Drosophila melanogaster 3'-phosphoadenosine-5'-phosphosulfate synthase (Papss)

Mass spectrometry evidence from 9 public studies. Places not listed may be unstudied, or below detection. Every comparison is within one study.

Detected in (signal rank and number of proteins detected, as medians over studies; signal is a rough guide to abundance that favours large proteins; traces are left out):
• S2R+ cells — #570 of 4200 (1 study)
• head — #1700 of 5300 (3 studies, 1500 to 1700)
• whole body — #1900 of 4900 (2 studies, 1400 to 2400)
• midgut — #1400 of 2400 (1 study)
• larva — #2100 of 5100 (2 studies, 1800 to 2300)
• prepupa — #2700 of 6900 (1 study)
• testis — #3500 of 5700 (1 study)